# Caenorhabditis elegans C15C6.3 (YTH domain-containing protein)

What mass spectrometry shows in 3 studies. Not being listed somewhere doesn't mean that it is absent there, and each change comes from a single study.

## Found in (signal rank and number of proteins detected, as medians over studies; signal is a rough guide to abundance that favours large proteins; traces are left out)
* whole animal; #2300 of 6000 (1 study)
* young adult; #3500 of 5400 (1 study)

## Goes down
* 200 µg/mL silica nanoparticles vs water mock control — whole 4-day-old adult Caenorhabditis elegans EG1285 unc-47p::GFP GABAergic reporter worms — 5.9x (n=6)